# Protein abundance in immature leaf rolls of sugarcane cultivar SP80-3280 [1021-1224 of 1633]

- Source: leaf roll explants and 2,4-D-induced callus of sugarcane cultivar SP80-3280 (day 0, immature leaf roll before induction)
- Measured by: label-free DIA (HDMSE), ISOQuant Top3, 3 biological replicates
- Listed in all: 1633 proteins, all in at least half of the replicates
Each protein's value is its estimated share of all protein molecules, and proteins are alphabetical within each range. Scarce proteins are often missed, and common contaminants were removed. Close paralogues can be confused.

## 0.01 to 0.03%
Sspon.01G0000970-1A (COP9 signalosome complex subunit 1); Sspon.01G0002150-2B (Aconitate hydratase 1); Sspon.01G0006700-1A (Protein TOPLESS); Sspon.01G0008890-2B (2,3-bisphosphoglycerate-independent phosphoglycerate mutase-like); Sspon.01G0009220-2P (peroxidase 2); Sspon.01G0009770-1A (probable nucleolar protein 5-2); Sspon.01G0009840-1A (nucleolar protein NOP56-like protein); Sspon.01G0012400-1A (protein LRP16); Sspon.01G0013360-6P (probable glutathione S-transferase GSTU6); Sspon.01G0013420-2B (glutathione S-transferase L2, chloroplastic-like); Sspon.01G0013660-2B (monosaccharide-sensing protein 2-like); Sspon.01G0016620-1A (adenylosuccinate lyase-like); Sspon.01G0017560-3C (uncharacterized oxidoreductase At4g09670-like); Sspon.01G0019170-3C (nucleolin 2-like); Sspon.01G0021320-1T (heat shock 70 kDa protein, mitochondrial-like); Sspon.01G0023480-3D (probable N-acetyl-gamma-glutamyl-phosphate reductase, chloroplastic isoform X1); Sspon.01G0026980-1A (probable phosphoribosylformylglycinamidine synthase, chloroplastic/mitochondrial); Sspon.01G0028910-1A (glucose-6-phosphate isomerase, cytosolic); Sspon.01G0029890-1A (fasciclin-like arabinogalactan protein 16); Sspon.01G0030520-1P (Serine/threonine-protein phosphatase PP2A-2 catalytic subunit); Sspon.01G0030730-1A (dihydrolipoyllysine-residue acetyltransferase component 1 of pyruvate dehydrogenase complex, mitochondrial); Sspon.01G0031190-1P (leucine aminopeptidase).
Sspon.01G0033960-1A (Cysteine proteinase inhibitor 8); Sspon.01G0034020-2D (beta-galactosidase 6); Sspon.01G0038060-1B (hydroxyacylglutathione hydrolase cytoplasmic); Sspon.01G0038980-1B (RNA-binding (RRM/RBD/RNP motifs) family protein); Sspon.01G0039980-3P (phospho-2-dehydro-3-deoxyheptonate aldolase 2, chloroplastic); Sspon.01G0040760-2C (cysteine proteinase inhibitor 8-like); Sspon.01G0041380-1B (3-hydroxyisobutyryl-CoA hydrolase 1-like); Sspon.01G0044120-2C (protein TIC110, chloroplastic); Sspon.01G0044990-1B (isoaspartyl peptidase/L-asparaginase 1); Sspon.01G0045230-1B (tubulin beta-3 chain); Sspon.01G0045330-1B (subtilisin-like protease SBT1.7); Sspon.01G0047810-2D (probable acylpyruvase FAHD2, mitochondrial isoform X2); Sspon.01G0049600-1P (starch phosphorylase1); Sspon.01G0051840-1P (oxysterol-binding protein-related protein 3A-like); Sspon.01G0062290-1D (DNA-directed RNA polymerases II, IV and V subunit 8B-like); Sspon.01G0062350-1D (zerumbone synthase-like); Sspon.02G0002610-2B (Peroxidase 2); Sspon.02G0002980-1T (developmentally-regulated G-protein 3); Sspon.02G0003400-2B (alanine aminotransferase 2); Sspon.02G0004530-1A (succinate--CoA ligase); Sspon.02G0005730-1P (Universal stress protein PHOS34); Sspon.02G0005820-2C (probable proteasome inhibitor).
Sspon.02G0006000-1A (isopentenyl-diphosphate Delta-isomerase I); Sspon.02G0008020-1P (SUMO-activating enzyme subunit 2); Sspon.02G0009020-4D (acyl carrier protein 2, chloroplastic-like); Sspon.02G0009250-2B (endoglucanase 24); Sspon.02G0011320-2B (methyl binding domain protein 111 isoform X2); Sspon.02G0011520-1A (heat shock 70 kDa protein, mitochondrial-like); Sspon.02G0011850-1P (ATP phosphoribosyltransferase, chloroplastic-like); Sspon.02G0012330-1P (fasciclin-like arabinogalactan protein 1); Sspon.02G0013470-1A (probable N-succinyldiaminopimelate aminotransferase DapC); Sspon.02G0013900-1A (aldehyde dehydrogenase family 7 member A1); Sspon.02G0016540-1A (ras-related protein RABA1f); Sspon.02G0018050-3D (dolichyl-diphosphooligosaccharide--protein glycosyltransferase 48 kDa subunit); Sspon.02G0019880-2B (photosystem I reaction center subunit IV A); Sspon.02G0022630-2B (DEAD-box ATP-dependent RNA helicase 52B-like); Sspon.02G0023360-4D (tryptophan synthase alpha chain); Sspon.02G0023550-1A (probable ribose-5-phosphate isomerase 3, chloroplastic); Sspon.02G0027750-1A (heat shock protein 90-6, mitochondrial); Sspon.02G0028120-1A (tryptophan--tRNA ligase, cytoplasmic); Sspon.02G0028590-1A (DNA replication licensing factor MCM7); Sspon.02G0028660-3C (WD repeat-containing protein VIP3); Sspon.02G0030090-1A (L-galactose dehydrogenase); Sspon.02G0032530-2B (ATPase 11 plasma membrane-type-related).
Sspon.02G0034520-1B (cell wall protein IFF6-like); Sspon.02G0045970-2C (acetyl-CoA acetyltransferase, cytosolic 1-like); Sspon.02G0047490-2D (ruvB-like 2); Sspon.03G0001620-2B (signal recognition particle subunit SRP72); Sspon.03G0001870-2D (probable methyltransferase PMT26); Sspon.03G0002980-1A (triosephosphate isomerase, cytosolic-like); Sspon.03G0003410-1A (ruvB-like protein 1); Sspon.03G0004290-3C (phosphoglycerate kinase, chloroplastic); Sspon.03G0005810-1A (chorismate mutase1); Sspon.03G0006720-1A (hexokinase-6); Sspon.03G0006980-2B (reticulon-like protein B1); Sspon.03G0007740-1A (mitochondrial outer membrane protein porin 4-like); Sspon.03G0008190-1A (retinitis pigmentosa 1-like 1 protein); Sspon.03G0008460-1A (threonine synthase, chloroplastic-like); Sspon.03G0010240-1A (GTP-binding nuclear protein Ran-2); Sspon.03G0011310-1A (Acyl transferase 9); Sspon.03G0017410-2B (H/ACA ribonucleoprotein complex subunit 4); Sspon.03G0019150-1A (eukaryotic translation initiation factor 3 subunit A); Sspon.03G0020730-3D (probable histone H2B.1); Sspon.03G0022050-1A (2-hydroxyacyl-CoA lyase); Sspon.03G0022710-1A (eukaryotic translation initiation factor 3 subunit A); Sspon.03G0024540-2B (reticulon-like protein B1).
Sspon.03G0024710-2B (eukaryotic translation initiation factor 3 subunit L-like); Sspon.03G0026970-1B (S-formylglutathione hydrolase); Sspon.03G0027870-1B (uridine 5'-monophosphate synthase); Sspon.03G0029970-1B (vegetative incompatibility protein HET-E-1-like); Sspon.03G0031160-2C (3-hydroxyisobutyryl-CoA hydrolase-like protein 5); Sspon.03G0033870-1B (shikimate biosynthesis protein aroDE); Sspon.03G0034910-1B (Peroxidase 24 precursor); Sspon.03G0035610-1B (transmembrane protein 214-A); Sspon.03G0036410-2C (monothiol glutaredoxin-S4, mitochondrial); Sspon.03G0036770-1B (venom phosphodiesterase 2-like); Sspon.03G0039740-1C (uricase-2); Sspon.03G0042160-1C (SKP1-like protein 1); Sspon.04G0002180-1A (20 kDa chaperonin, chloroplastic-like); Sspon.04G0002530-2B (1-aminocyclopropane-1-carboxylate oxidase 1); Sspon.04G0004570-2B (Retrotransposon protein Ty1-copia subclass); Sspon.04G0004700-2B (transmembrane 9 superfamily member 12-like); Sspon.04G0009330-2B (glycerophosphodiester phosphodiesterase GDPDL3); Sspon.04G0010540-1A (probable glutathione S-transferase GSTF1); Sspon.04G0010990-1T (glyoxylate/succinic semialdehyde reductase 1); Sspon.04G0012330-1A (importin beta-like SAD2); Sspon.04G0013370-1A (ubiquitin-conjugating enzyme E2 variant 1C); Sspon.04G0013460-1P (cinnamoyl-CoA reductase 1).
Sspon.04G0013460-1T (cinnamoyl-CoA reductase 1); Sspon.04G0014380-1A (Phosphoenolpyruvate carboxylase isoform 1); Sspon.04G0014930-1P (elongation factor 1-gamma 3); Sspon.04G0015680-1A (DNA damage-inducible protein 1); Sspon.04G0016860-1A (ubiquitin fusion degradation protein 1 homolog); Sspon.04G0016890-1A (chorismate mutase); Sspon.04G0017360-1A (glyceraldehyde-3-phosphate dehydrogenase, cytosolic); Sspon.04G0017650-2B (OVARIAN TUMOR DOMAIN-containing deubiquitinating enzyme 2-like); Sspon.04G0017720-3P (early nodulin-like protein 2); Sspon.04G0020900-1A (L-lactate dehydrogenase); Sspon.04G0021450-1B (DEAD-box ATP-dependent RNA helicase 34); Sspon.04G0021450-2P (inactive leucine-rich repeat receptor-like serine/threonine-protein kinase At1g60630); Sspon.04G0022360-1P (soluble inorganic pyrophosphatase 6, chloroplastic); Sspon.04G0028200-2C (cyclase-like protein 1 isoform X1); Sspon.05G0001560-1A (Leucine--tRNA ligase, cytoplasmic); Sspon.05G0002010-1A (putative glucose-6-phosphate 1-epimerase); Sspon.05G0002510-1A (coatomer subunit epsilon-1); Sspon.05G0005600-1T (probable phospholipid hydroperoxide glutathione peroxidase 6, mitochondrial); Sspon.05G0005770-2B (T-complex protein 1 subunit alpha); Sspon.05G0009670-3C (peroxidase 31-like); Sspon.05G0009730-4D (betaine aldehyde dehydrogenase 1); Sspon.05G0010590-1A (probable signal peptidase complex subunit 2).
Sspon.05G0010920-2B (translocon Tic40); Sspon.05G0011250-2P (putative snRK/SAPK family protein kinase); Sspon.05G0013190-1A (eukaryotic translation initiation factor 3 subunit H); Sspon.05G0013470-1A (transketolase, chloroplastic-like); Sspon.05G0013780-1A (acetyl-CoA carboxylase 2 isoform X1); Sspon.05G0015330-1A (rhomboid-like protein 19); Sspon.05G0019670-4D (pyruvate kinase 1, cytosolic); Sspon.05G0020020-1A (calcium-binding protein CBP); Sspon.05G0022650-2C (UBP1-associated protein 2A); Sspon.05G0031020-1C (oxygen-dependent coproporphyrinogen-III oxidase, chloroplastic); Sspon.05G0033160-1C (60S acidic ribosomal protein P2A); Sspon.06G0000420-2B (Protein EXORDIUM-like 2); Sspon.06G0001820-2C (aminoacylase-1); Sspon.06G0002220-1A (myosin heavy chain-related); Sspon.06G0002400-1A (auxin-induced in root cultures protein 12-like); Sspon.06G0004970-1A (Activator of 90 kDa heat shock protein ATPase); Sspon.06G0006040-3C (dihydrolipoyllysine-residue acetyltransferase component 4 of pyruvate dehydrogenase complex, chloroplastic); Sspon.06G0007590-1T (glucose-1-phosphate adenylyltransferase small subunit, chloroplastic/amyloplastic); Sspon.06G0007920-2C (proteoglycan 4-like); Sspon.06G0009190-2P (protein ECERIFERUM 26-like); Sspon.06G0009970-3D (putative glucose-6-phosphate translocator); Sspon.06G0010530-1A (valine--tRNA ligase, mitochondrial 1).
Sspon.06G0011470-1A (Monodehydroascorbate reductase 5, chlorplastic-like); Sspon.06G0012780-1A (RNA-binding (RRM/RBD/RNP motifs) family protein); Sspon.06G0012920-1A (squamous cell carcinoma antigen recognized by T-cells 3); Sspon.06G0013250-1A (GroES-like zinc-binding alcohol dehydrogenase family protein); Sspon.06G0014070-1A (probable bifunctional methylthioribulose-1-phosphate dehydratase/enolase-phosphatase E1); Sspon.06G0014650-1A (probable alpha-mannosidase At5g13980); Sspon.06G0015030-4D (Aminopeptidase P1); Sspon.06G0015690-1A (Protein WVD2-like 4); Sspon.06G0015890-1A (putative H/ACA ribonucleoprotein complex subunit 1-like protein 1); Sspon.06G0016530-1P (DEAD-box ATP-dependent RNA helicase 52C); Sspon.06G0023270-3D (polyadenylate-binding protein RBP45-like); Sspon.06G0023760-2C (Nicalin precursor); Sspon.06G0024090-1B (external alternative NAD(P)H-ubiquinone oxidoreductase B2, mitochondrial-like); Sspon.06G0029640-1C (phosphoenolpyruvate carboxylase 2-like); Sspon.06G0029810-1C (early nodulin-like protein 1); Sspon.07G0000260-3C (eukaryotic translation initiation factor 2 (eIF-2) family protein); Sspon.07G0003080-3C (Cyclin/Brf1-like TBP-binding protein); Sspon.07G0003140-3D (chaperonin CPN60-like 2, mitochondrial); Sspon.07G0004610-2B (sulfite reductase [ferredoxin], chloroplastic); Sspon.07G0005200-2C (Glutamate-1-semialdehyde 2,1-aminomutase, chloroplastic); Sspon.07G0005770-1A (DNA replication licensing factor MCM3 homolog 2); Sspon.07G0006170-2B (Putative PWWP domain family protein).
Sspon.07G0010360-2B (ruBisCO large subunit-binding protein subunit alpha, chloroplastic); Sspon.07G0011360-1P (Stem 28 kDa glycoprotein precursor); Sspon.07G0011900-2B (transketolase, chloroplastic); Sspon.07G0016410-1A (Photosynthetic NDH subunit of lumenal location 5, chloroplastic); Sspon.07G0016560-2C (stem-specific protein TSJT1-like); Sspon.07G0024870-1B (phosphoribosylformylglycinamidine cyclo-ligase, chloroplastic/mitochondrial); Sspon.07G0025120-1B (probable glucan 1,3-beta-glucosidase A isoform X1); Sspon.07G0025210-3D (ER membrane protein complex subunit 1); Sspon.07G0027060-1B (protein transport protein Sec61 subunit beta-like); Sspon.07G0034200-1C (glucuronoxylan 4-O-methyltransferase 1); Sspon.08G0000360-1A (Prolyl oligopeptidase family protein); Sspon.08G0001730-3C (60S ribosomal protein L30); Sspon.08G0001950-1A (Delta-aminolevulinic acid dehydratase, chloroplastic); Sspon.08G0005280-1A (heterogeneous nuclear ribonucleoprotein 1); Sspon.08G0005280-1P (RNA-binding (RRM/RBD/RNP motifs) family protein); Sspon.08G0006090-3C (vacuolar protein sorting-associated protein 32 homolog 2-like); Sspon.08G0007220-1A (T-complex protein 1 subunit epsilon-like); Sspon.08G0009020-3D (protein adenylyltransferase SelO-like); Sspon.08G0010980-1A (12-oxophytodienoate reductase 7); Sspon.08G0011640-1A (alpha/beta-Hydrolases superfamily protein); Sspon.08G0011710-3D (alternative NAD(P)H-ubiquinone oxidoreductase C1, chloroplastic/mitochondrial isoform X1); Sspon.08G0013730-1A (ribonucleoside-diphosphate reductase large subunit).
Sspon.08G0016210-1A (5-enolpyruvylshikimate-3-phosphate synthase); Sspon.08G0021760-1B (pyrophosphate--fructose 6-phosphate 1-phosphotransferase subunit beta); Sspon.08G0022510-1B (3-oxoacyl-[acyl-carrier-protein] synthase I, chloroplastic); Sspon.08G0022630-1B (60S ribosomal protein L19-1-like); Sspon.08G0023270-1B (pleckstrin homology domain containing, family A); Sspon.08G0025430-2D (serine-threonine kinase receptor-associated protein).